== Protein content of methicillin-resistant Staphylococcus aureus cultures in early growth (DMSO vehicle control) (1 to 252 of 1515) ==

Methicillin-resistant Staphylococcus aureus was grown to early exponential phase and exposed to 1% DMSO for 2 hours. This vehicle-only condition served as the control in a study testing cinacalcet, a calcimimetic drug used for hyperparathyroidism, as an antibacterial and anti-biofilm agent. Whole-cell proteins were measured by label-free data-independent acquisition mass spectrometry.

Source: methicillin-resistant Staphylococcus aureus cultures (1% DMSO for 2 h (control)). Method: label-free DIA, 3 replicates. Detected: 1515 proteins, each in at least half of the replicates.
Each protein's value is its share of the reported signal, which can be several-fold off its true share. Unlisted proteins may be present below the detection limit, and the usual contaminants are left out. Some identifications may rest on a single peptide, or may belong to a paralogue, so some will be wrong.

Enolase (eno) [Q6GIL4]: 2.9%; L-lactate dehydrogenase 1 (ldh1) [Q6GK73]: 2.8%; Elongation factor Tu (tuf) [Q6GJC0]: 2.6%; Glyceraldehyde-3-phosphate dehydrogenase 1 (gapA1) [Q6GIL8]: 2.3%; Phosphoglycerate kinase (pgk) [Q6GIL7]: 1.9%; Alkyl hydroperoxide reductase C (ahpC) [Q6GJR7]: 1.9%; Large ribosomal subunit protein bL25 (rplY) [Q6GJH0]: 1.5%; DNA-binding protein HU (hup) [Q6GGT8]: 1.4%.
Threonine--tRNA ligase (thrS) [Q6GG23]: 1.3%; Fructose-bisphosphate aldolase class 1 (fda) [Q6GDJ7]: 1.2%; Elongation factor G (fusA) [Q6GJC1]: 1.1%; Large ribosomal subunit protein bL12 (rplL) [Q6GJC8]: 1.1%; Glucose-6-phosphate isomerase (pgi) [Q6GIC6]: 1.1%; Alanine dehydrogenase 1 (ald1) [Q6GGW9]: 1.1%; Pyruvate dehydrogenase E1 component subunit beta (pdhB) [Q6GHZ1]: 1%; L-lactate dehydrogenase 2 (ldh2) [Q6GDK1]: 1%.
Fructose-bisphosphate aldolase (fba) [Q6GEV0]: 0.95%; Formate acetyltransferase (pflB) [Q6GK90]: 0.94%; Large ribosomal subunit protein uL29 (rpmC) [Q6GEJ1]: 0.94%; Alkaline shock protein 23 (asp23) [Q6GEP7]: 0.93%; Elongation factor Ts (tsf) [Q6GHH8]: 0.93%; Acetate kinase (ackA) [Q6GFZ6]: 0.92%; 6-phosphogluconate dehydrogenase, decarboxylating (gnd) [Q6GGI7]: 0.82%; Large ribosomal subunit protein bL17 (rplQ) [Q6GEL0]: 0.82%.
Dihydrolipoyllysine-residue acetyltransferase component of pyruvate dehydrogenase complex (pdhC) [Q6GHZ0]: 0.8%; Trigger factor (tig) [Q6GG30]: 0.75%; Triosephosphate isomerase (tpiA) [Q6GIL6]: 0.74%; Large ribosomal subunit protein uL11 (rplK) [Q6GJD1]: 0.71%; UPF0342 protein SAR1936 (SAR1936) [Q6GFL1]: 0.69%; D-lactate dehydrogenase (ldhD) [Q6GDS2]: 0.69%; Pyruvate dehydrogenase E1 component subunit alpha (pdhA) [Q6GHZ2]: 0.68%; DNA-directed RNA polymerase subunit alpha (rpoA) [Q6GEK9]: 0.66%.
Acyl carrier protein (acpP) [Q6GHK3]: 0.66%; Glutamine synthetase (glnA) [Q6GHC6]: 0.64%; Cell division protein FtsZ (ftsZ) [Q6GHP9]: 0.6%; Bacterial non-heme ferritin (ftnA) [Q6GFG4]: 0.59%; Inosine-5'-monophosphate dehydrogenase (guaB) [Q6GJQ7]: 0.59%; Pyruvate kinase (pyk) [Q6GG09]: 0.59%; Pyridoxal 5'-phosphate synthase subunit PdxS (pdxS) [Q6GJF0]: 0.57%; Small ribosomal subunit protein uS10 (rpsJ) [Q6GEI2]: 0.57%.
ATP synthase subunit alpha (atpA) [Q6GEX0]: 0.54%; Dihydrolipoyl dehydrogenase (pdhD) [Q6GHY9]: 0.53%; Large ribosomal subunit protein uL30 (rpmD) [Q6GEK1]: 0.48%; Global transcriptional regulator CodY (codY) [Q6GHI0]: 0.48%; Small ribosomal subunit protein uS2 (rpsB) [Q6GHH9]: 0.47%; Flavohemoglobin (SAR0233) [A0A7U7ETI6]: 0.47%; Large ribosomal subunit protein uL6 (rplF) [Q6GEJ8]: 0.46%; Transketolase (tkt) [Q6GH64]: 0.45%.
DNA-directed RNA polymerase subunit beta' (rpoC) [Q6GJC5]: 0.45%; 2,3-bisphosphoglycerate-independent phosphoglycerate mutase (gpmI) [Q6GIL5]: 0.45%; Serine--tRNA ligase (serS) [Q6GKT6]: 0.45%; L-threonine dehydratase catabolic TdcB (tdcB) [Q6GGX0]: 0.43%; Large ribosomal subunit protein uL24 (rplX) [Q6GEJ4]: 0.41%; Chaperone protein DnaK (dnaK) [Q6GGC0]: 0.41%; Phosphate acetyltransferase (pta) [Q6GJ80]: 0.41%; Large ribosomal subunit protein uL5 (rplE) [Q6GEJ5]: 0.4%.
ATP-dependent 6-phosphofructokinase (pfkA) [Q6GG08]: 0.39%; Purine nucleoside phosphorylase DeoD-type (deoD2) [A0A7U7IDV7]: 0.39%; Cysteine synthase (cysK) [Q6GJF8]: 0.37%; Chaperonin GroEL (groEL) [Q6GF43]: 0.36%; Glutamine--fructose-6-phosphate aminotransferase [isomerizing] (glmS) [Q6GES3]: 0.36%; Glycine--tRNA ligase (glyQS) [Q6GGD5]: 0.35%; Phosphoenolpyruvate-protein phosphotransferase (ptsI) [Q6GI01]: 0.34%; 1,4-dihydroxy-2-naphthoyl-CoA synthase (menB) [Q6GI37]: 0.33%.
Bleomycin resistance protein (ble) [Q6GKR3]: 0.32%; Putative universal stress protein SAR1788 (SAR1788) [Q6GFZ7]: 0.32%; Cold shock protein CspA (cspC) [A0A7U7EUD1]: 0.32%; Small ribosomal subunit protein uS8 (rpsH) [Q6GEJ7]: 0.32%; DNA-directed RNA polymerase subunit beta (rpoB) [Q6GJC6]: 0.31%; Small ribosomal subunit protein bS1 (rpsA) [Q6GGT5]: 0.3%; Large ribosomal subunit protein uL10 (rplJ) [Q6GJC9]: 0.3%; Small ribosomal subunit protein bS6 (rpsF) [Q6GJV3]: 0.3%.
Transcriptional regulator SarA (sarA) [Q6GJ52]: 0.3%; 3-hydroxy-3-methylglutaryl coenzyme A synthase (mvaS) [A0A7U7EWV4]: 0.29%; Probable DNA-directed RNA polymerase subunit delta (rpoE) [Q6GEU7]: 0.29%; PTS system glucose-specific EIIA component (crr) [Q6GGY5]: 0.29%; ATP-dependent Clp protease proteolytic subunit (clpP) [Q6GIM3]: 0.29%; Extracellular solute-binding lipoprotein (SAR2504) [A0A7U7IDG5]: 0.29%; Alcohol dehydrogenase (adh) [Q6GJ63]: 0.29%; ATP synthase subunit beta (atpD) [Q6GEX2]: 0.29%.
Large ribosomal subunit protein bL21 (rplU) [Q6GG57]: 0.29%; Ribosome-recycling factor (frr) [Q6GHH6]: 0.29%; GMP synthase [glutamine-hydrolyzing] (guaA) [Q6GJQ6]: 0.29%; Small ribosomal subunit protein uS5 (rpsE) [Q6GEK0]: 0.28%; Large ribosomal subunit protein bL27 (rpmA) [Q6GG59]: 0.28%; Probable manganese-dependent inorganic pyrophosphatase (ppaC) [Q6GFD7]: 0.27%; Small ribosomal subunit protein uS7 (rpsG) [Q6GJC2]: 0.27%; Putative oligopeptidase (pepB) [A0A7U7EUS3]: 0.27%.
Large ribosomal subunit protein uL13 (rplM) [Q6GEL7]: 0.27%; Alkyl hydroperoxide reductase subunit F (ahpF) [Q6GJR8]: 0.27%; Large ribosomal subunit protein bL19 (rplS) [Q6GHJ4]: 0.26%; Putative transaldolase (SAR1864) [A0A7U7IDA4]: 0.26%; Elongation factor P (efp) [Q6GGH0]: 0.25%; Adenylate kinase (adk) [Q6GEK4]: 0.25%; Putative dipeptidase SAR1836 (SAR1836) [Q6GFV0]: 0.24%; Serine-protein kinase RsbW (rsbW) [Q6GF08]: 0.24%.
Large ribosomal subunit protein bL32 (rpmF) [Q6GHV8]: 0.24%; Asparagine--tRNA ligase (asnS) [Q6GGV5]: 0.24%; Isoleucine--tRNA ligase (ileS) [Q6GHP2]: 0.23%; Iron-sulfur cluster repair protein ScdA (scdA) [Q6GK53]: 0.23%; Small ribosomal subunit protein uS19 (rpsS) [Q6GEI7]: 0.23%; Thioredoxin (trxA) [Q6GHU0]: 0.23%; Uracil phosphoribosyltransferase (upp) [Q6GEW3]: 0.23%; Type VII secretion system extracellular protein A (esxA) [Q6GK29]: 0.22%.
Probable transcriptional regulatory protein SAR0680 (SAR0680) [Q6GJ02]: 0.22%; Small ribosomal subunit protein uS12 (rpsL) [Q6GJC3]: 0.22%; Transcription termination/antitermination protein NusG (nusG) [Q6GJD2]: 0.21%; Probable malate:quinone oxidoreductase 2 (mqo2) [Q6GDJ6]: 0.21%; Large ribosomal subunit protein uL14 (rplN) [Q6GEJ3]: 0.2%; Polyribonucleotide nucleotidyltransferase (pnp) [Q6GHG1]: 0.2%; Cysteine--tRNA ligase (cysS) [Q6GJD9]: 0.2%; Small ribosomal subunit protein bS16 (rpsP) [Q6GHJ7]: 0.2%.
Large ribosomal subunit protein uL22 (rplV) [Q6GEI8]: 0.2%; Ribitol-5-phosphate cytidylyltransferase 1 (tarI1) [Q6GK57]: 0.2%; Phosphoglucosamine mutase (glmM) [Q6GER6]: 0.19%; Thioredoxin reductase (trxB) [Q6GIM7]: 0.19%; Large ribosomal subunit protein uL4 (rplD) [Q6GEI4]: 0.19%; HTH-type transcriptional regulator SarR (sarR) [Q6GED9]: 0.19%; Probable branched-chain-amino-acid aminotransferase (ilvE) [Q6GJB4]: 0.18%; Thiol peroxidase (tpx) [Q6GFZ4]: 0.18%.
Cold shock protein CspA (cspA) [Q6GH06]: 0.18%; Valine--tRNA ligase (valS) [Q6GG42]: 0.18%; Glutamate--tRNA ligase (gltX) [Q6GJE1]: 0.18%; Phosphopentomutase (deoB) [Q6GKG6]: 0.17%; Putative membrane protein (SAR1945) [A0A7U7EVR7]: 0.17%; Transcription termination/antitermination protein NusA (nusA) [A0A7U7ICP6]: 0.17%; D-alanine--D-alanyl carrier protein ligase (dltA) [Q6GIF6]: 0.17%; NAD-dependent malic enzyme (SAR1780) [A0A7U7EVJ6]: 0.17%.
Type II NADH:quinone oxidoreductase (SAR0903) [Q6GIE7]: 0.17%; S-adenosylmethionine synthase (metK) [Q6GFR6]: 0.17%; Small ribosomal subunit protein uS9 (rpsI) [Q6GEL8]: 0.17%; Aspartyl/glutamyl-tRNA(Asn/Gln) amidotransferase subunit B (gatB) [Q6GFF8]: 0.17%; Uncharacterized protein SAR0930 (SAR0930) [Q6GIC0]: 0.17%; Small ribosomal subunit protein uS13 (rpsM) [Q6GEK7]: 0.17%; Transcription elongation factor GreA (greA) [Q6GG93]: 0.16%; CTP synthase (pyrG) [Q6GEU8]: 0.16%.
Large ribosomal subunit protein uL18 (rplR) [Q6GEJ9]: 0.16%; Glutamyl-tRNA(Gln) amidotransferase subunit A (gatA) [Q6GFF7]: 0.15%; Co-chaperonin GroES (groES) [Q6GF42]: 0.15%; Putative phosphoesterase SAR0985 (SAR0985) [Q6GI69]: 0.15%; Hypoxanthine-guanine phosphoribosyltransferase (hpt) [Q6GJG1]: 0.15%; Arginine--tRNA ligase (argS) [Q6GJ61]: 0.15%; Ribosome hibernation promotion factor (hpf) [Q6GIN9]: 0.15%; Orotate phosphoribosyltransferase (pyrE) [Q6GHN0]: 0.14%.
Tyrosine--tRNA ligase (tyrS) [Q6GFX9]: 0.14%; Protein from nitrogen regulatory protein P-II (GLNB) family (SAR0484) [A0A7U7IC52]: 0.14%; Malonyl CoA-acyl carrier protein transacylase (fabD) [Q6GHK5]: 0.14%; HTH-type transcriptional regulator SarS (sarS) [Q6GKJ3]: 0.14%; Pyruvate carboxylase (SAR1088) [A0A7U7EUW9]: 0.14%; Superoxide dismutase [Mn/Fe] 1 (sodA) [Q6GGE6]: 0.14%; Methionine--tRNA ligase (metG) [Q6GJI1]: 0.14%; Lipoprotein (SAR0463) [A0A7U7ETW2]: 0.14%.
Putative peptidase (SAR1691) [A0A7U7EV91]: 0.14%; Putative peptidyl-prolyl cis-trans isomerase (SAR0916) [Q6GID4]: 0.14%; RNA polymerase sigma factor SigA (sigA) [Q6GGD8]: 0.14%; HTH-type transcriptional regulator MgrA (mgrA) [Q6GIV6]: 0.14%; Small ribosomal subunit protein uS3 (rpsC) [Q6GEI9]: 0.14%; UDP-N-acetylglucosamine 1-carboxyvinyltransferase 1 (murA1) [Q6GEX5]: 0.14%; Large ribosomal subunit protein uL16 (rplP) [Q6GEJ0]: 0.14%; Beta sliding clamp (dnaN) [Q6GKU3]: 0.14%.
Glycerol-3-phosphate dehydrogenase [NAD(P)+] (gpsA) [Q6GGT7]: 0.14%; Putative peptidase (SAR1607) [A0A7U7EV40]: 0.13%; Phenylalanine--tRNA ligase beta subunit (pheT) [Q6GHU6]: 0.13%; D-alanyl carrier protein (dltC) [Q6GIF4]: 0.13%; Glutamate-1-semialdehyde 2,1-aminomutase 1 (hemL1) [Q6GG38]: 0.13%; Alanine--tRNA ligase (alaS) [Q6GG85]: 0.13%; HTH-type transcriptional regulator rot (rot) [Q6GFT9]: 0.13%; ATP-dependent Clp protease ATP-binding subunit ClpC (clpC) [Q6GJE4]: 0.13%.
Large ribosomal subunit protein uL15 (rplO) [Q6GEK2]: 0.12%; Putative non-heme iron-containing ferritin (SAR2227) [A0A7U7EW28]: 0.12%; UPF0478 protein SAR1817 (SAR1817) [Q6GFW9]: 0.12%; Enoyl-[acyl-carrier-protein] reductase [NADPH] FabI (fabI) [Q6GI75]: 0.12%; Leucine--tRNA ligase (leuS) [Q6GFU3]: 0.12%; Phosphocarrier protein HPr (ptsH) [Q6GI02]: 0.12%; Transcriptional regulatory protein SrrA (srrA) [Q6GGK6]: 0.12%; Iron-sulfur cluster assembly SufBD family protein SAR0880 (SAR0880) [Q6GIH0]: 0.12%.
ABC transporter ATP-binding protein (SAR1404) [A0A7U7IDA6]: 0.12%; Adenylosuccinate lyase (purB) [Q6GFE9]: 0.12%; Histidine--tRNA ligase (hisS) [Q6GG72]: 0.12%; D-alanine aminotransferase (dat) [Q6GFV1]: 0.12%; Flotillin-like protein FloA (floA) [Q6GGC7]: 0.11%; Ribose-phosphate pyrophosphokinase (prs) [Q6GJH1]: 0.11%; Small ribosomal subunit protein uS15 (rpsO) [Q6GHG2]: 0.11%; 3-oxoacyl-[acyl-carrier-protein] reductase FabG (fabG) [Q6GHK4]: 0.11%.
Deoxyribose-phosphate aldolase 2 (deoC2) [Q6GET8]: 0.11%; Chaperone protein ClpB (clpB) [Q6GIB2]: 0.11%; PTS transport system, fructose-specific IIABC component (fruA) [A0A7U7EUE1]: 0.11%; Peptide chain release factor 1 (prfA) [Q6GEV7]: 0.11%; Delta-aminolevulinic acid dehydratase (hemB) [Q6GG37]: 0.11%; Large ribosomal subunit protein bL31B (rpmE2) [Q6GEV5]: 0.11%; Kanamycin nucleotidyltransferase (knt) [A0A7U7IBZ7]: 0.11%; tRNA-binding domain-containing protein (SAR1820) [A0A7U7EVR2]: 0.11%.
Carbamoyl phosphate synthase large chain (carB) [Q6GHN2]: 0.11%; Coproheme decarboxylase (chdC) [Q6GJ81]: 0.11%; Aspartate--tRNA ligase (aspS) [Q6GG73]: 0.11%; Nicotinate phosphoribosyltransferase (SAR2006) [A0A7U7EVP0]: 0.11%; Uncharacterized protein SAR1202 (SAR1202) [Q6GHK9]: 0.11%; Lysine--tRNA ligase (lysS) [Q6GJF4]: 0.1%; Aminotran_1_2 domain-containing protein (SAR2028) [A0A7U7EVR5]: 0.1%; Glucose-6-phosphate 1-dehydrogenase (zwf) [A0A7U7EVJ8]: 0.1%.
Aconitate hydratase A (acnA) [Q6GH55]: 0.1%; Glycine cleavage system H protein (gcvH) [Q6GII3]: 0.1%; 50S ribosomal subunit assembly factor BipA (bipA) [A0A7U7EUL8]: 0.1%; Serine hydroxymethyltransferase (glyA) [Q6GEW2]: 0.1%; Tryptophan--tRNA ligase (trpS) [Q6GI89]: 0.099%; Catabolite control protein A (ccpA) [Q6GFX2]: 0.099%; Large ribosomal subunit protein bL33A (rpmG1/rpmG2) [Q6GGE8]: 0.098%; Nucleoid-associated protein SAR0478 (SAR0478) [Q6GJJ4]: 0.097%.
Rrf2 family transcriptional regulator (SAR1706) [A0A7U7EVG1]: 0.097%; Putative siderophore biosynthesis protein (SAR0124) [A0A7U7IBS5]: 0.096%; Succinate--CoA ligase [ADP-forming] subunit beta (sucC) [Q6GHJ0]: 0.095%; Large ribosomal subunit protein uL23 (rplW) [Q6GEI5]: 0.095%; Putative exported protein (SAR1837) [A0A7U7ID19]: 0.094%; Putative aminopeptidase (SAR1969) [A0A7U7ID46]: 0.094%; Glucokinase (glkA) [A0A7U7EVC5]: 0.094%; SufBD_N domain-containing protein (SAR0877) [A0A7U7EUF4]: 0.091%.
Translation initiation factor IF-2 (infB) [Q6GHG6]: 0.091%; Dihydroorotase (pyrC) [Q6GHN4]: 0.091%; Formate--tetrahydrofolate ligase (fhs) [Q6GFX6]: 0.089%; Putative acetolactate synthase (SAR2297) [A0A7U7EVY7]: 0.088%; Large ribosomal subunit protein bL20 (rplT) [Q6GG27]: 0.088%; Putative pyridoxal phosphate-dependent acyltransferase (SAR0555) [Q6GJB8]: 0.088%; 3-hexulose-6-phosphate synthase (SAR0574) [Q6GJ99]: 0.088%; Haloacid dehalogenase-like hydrolase (SAR1341) [A0A7U7EV28]: 0.088%.
Thioredoxin family protein (SAR2021) [A0A7U7EVP7]: 0.085%; Protein GrpE (grpE) [Q6GGB9]: 0.085%; Uncharacterized protein SAR2014 (SAR2014) [Q6GFD5]: 0.084%; GTPase Der (der) [Q6GGT6]: 0.084%; Cold shock protein CspA (cspB) [A0A7U7IDM1]: 0.084%; Signal transduction protein TRAP (traP) [Q6GFM2]: 0.084%; Succinate--CoA ligase [ADP-forming] subunit alpha (sucD) [Q6GHI9]: 0.083%; Tagatose-6-phosphate kinase (SAR0752) [A0A7U7EUA5]: 0.083%.
Transcriptional regulatory protein WalR (walR) [Q6GKS7]: 0.083%; Cell division protein FtsA (ftsA) [Q6GHQ0]: 0.083%; Large ribosomal subunit protein uL2 (rplB) [Q6GEI6]: 0.082%; Large ribosomal subunit protein bL9 (rplI) [Q6GKT0]: 0.081%; Large ribosomal subunit protein uL1 (rplA) [Q6GJD0]: 0.081%; Ribonucleoside-diphosphate reductase (rir2) [A0A7U7EU98]: 0.08%; Small ribosomal subunit protein uS11 (rpsK) [Q6GEK8]: 0.08%; Putative thioredoxin (SAR1822) [A0A7U7ID14]: 0.08%.
Putative 2-hydroxyacid dehydrogenase SAR2389 (SAR2389) [Q6GEC9]: 0.079%; Nitroreductase domain-containing protein (SAR2120) [A0A7U7EVP2]: 0.077%; Anti-sigma-B factor antagonist (rsbV) [Q6GF07]: 0.077%; NH(3)-dependent NAD(+) synthetase (nadE) [Q6GFE4]: 0.077%; Putative lipoprotein (SAR0390) [A0A7U7IC50]: 0.076%; Pyrimidine-nucleoside phosphorylase (pdp) [Q6GET9]: 0.075%; Beta-ketoacyl-[acyl-carrier-protein] synthase III (fabH) [Q6GIA4]: 0.074%; ATP synthase subunit delta (atpH) [Q6GEW9]: 0.073%.
Probable glycine dehydrogenase (decarboxylating) subunit 2 (gcvPB) [Q6GGG4]: 0.073%; Peptide deformylase (def) [Q6GHZ4]: 0.073%; DUF2648 domain-containing protein (SAR2706a) [A0A7U7IDI8]: 0.072%; 33 kDa chaperonin (hslO) [Q6GJF9]: 0.072%.

Glycolytic enzymes (enolase, glyceraldehyde-3-phosphate dehydrogenase, phosphoglycerate kinase, aldolases) lead the list, along with elongation factors Tu, G and Ts and many ribosomal proteins, as expected for growing bacteria. Fermentation enzymes such as L-lactate dehydrogenases, D-lactate dehydrogenase and formate acetyltransferase also rank highly, as do the pyruvate dehydrogenase subunits. Alkyl hydroperoxide reductase C and the stress protein Asp23 are also prominent.